glnP, Glutamine transport system permease protein GlnP in Escherichia coli

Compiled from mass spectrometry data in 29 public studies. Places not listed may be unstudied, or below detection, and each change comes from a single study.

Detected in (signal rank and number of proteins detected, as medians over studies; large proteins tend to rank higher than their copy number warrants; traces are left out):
- cultured cells	#960 of 2100 (20 studies, middle half 800 to 1300)
- biofilm	#1000 of 2400 (1 study)
- cultured cells (Escherichia coli with Escherichia phage hildybeyeler)	#1600 of 2400 (1 study)

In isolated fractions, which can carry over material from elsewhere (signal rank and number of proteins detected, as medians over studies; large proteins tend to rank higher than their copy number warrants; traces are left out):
- cultured cells, membranes	#300 of 1300 (1 study)
- cultured cells, membrane vesicles, gradient fraction 4	#510 of 2000 (1 study)
- cultured cells, insoluble fraction	#520 of 1900 (1 study)
- cultured cells, membrane vesicles, gradient fraction 5	#570 of 2000 (1 study)

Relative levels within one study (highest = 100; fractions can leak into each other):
- fractions of cultured cells: membrane vesicles, gradient fraction 4 100, membrane vesicles, gradient fraction 5 85, membrane vesicles, gradient fraction 3 83, membrane vesicles, gradient fraction 6 67, down to membrane vesicles 35

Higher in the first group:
- Escherichia coli K-12 cells; norvaline added vs no addition, editing-deficient IleRS: 1.7× (n=4)
- Escherichia coli W3110 Δrha cells carrying a rhamnose-inducible expression vector, grown in LB; periplasmic hGH production (OmpA signal peptide) vs empty vector: quantified only in OmpA-hGH (n=3)
- Escherichia coli K-12 MG1655 cells grown in Gutnick minimal medium and nitrogen-starved for 24 h; sdsR deletion vs wild type: 1.3× (n=3)
- Escherichia coli K-12 MG1655 cells grown in Gutnick minimal medium and nitrogen-starved for 24 h; hfq deletion vs wild type: 2.1× (n=3)
- engineered formatotrophic Escherichia coli K4 strains carrying the mevalonate pathway plasmid; evolved K4Me1 vs K4e parental strain, during mevalonate production: 2.1× (n=4)
- engineered formatotrophic Escherichia coli K4 strains carrying the mevalonate pathway plasmid; evolved K4Me2 vs K4e parental strain, during mevalonate production: 2.5× (n=4)
- Escherichia coli cells grown in M9 minimal medium; glucose plus casamino acids vs glucose only, strain LY177: quantified only in LY177 CAA (n=3)

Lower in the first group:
- Escherichia coli K-12 cells; editing-deficient IleRS vs wild-type IleRS, both with clpB deletion and valine added: quantified only in wt Val (n=4)
- Escherichia coli K-12 cells; valine added vs no addition, editing-deficient IleRS with clpB deletion: quantified only in ed dclpB blank (n=4)
- Escherichia coli K-12 cells; valine added vs no addition, editing-deficient IleRS: quantified only in ed blank (n=4)
- uropathogenic Escherichia coli CFT073 cells grown in MOPS glucose minimal medium; fur ryhB double deletion vs wild type, anaerobic growth: 1.9× (n=3)
- uropathogenic Escherichia coli CFT073 cells grown in MOPS glucose minimal medium; aerobic vs anaerobic growth, wild type: 2.5× (n=3)
- Escherichia coli K-12 MG1655 cells grown in MOPS glucose minimal medium; aerobic vs anaerobic growth, wild type: 4.1× (n=3)
- 20S particles from sucrose gradients of Escherichia coli K-12 cells vs 30S ribosomal particles from sucrose gradients of Escherichia coli K-12 cells; 20S particles vs 30S particles, both in rneΔMTS strain: 4.6× (n=3)
- Escherichia coli K-12 MG1655 cultures; 5x rnpA49 amplification vs rnpA49 parent, both at 40 C: 1.7× (n=2)
- Escherichia coli ATCC 25922 cells grown in LB to early stationary phase; corramycin (0.125x MIC) vs DMSO: 1.5× (n=4)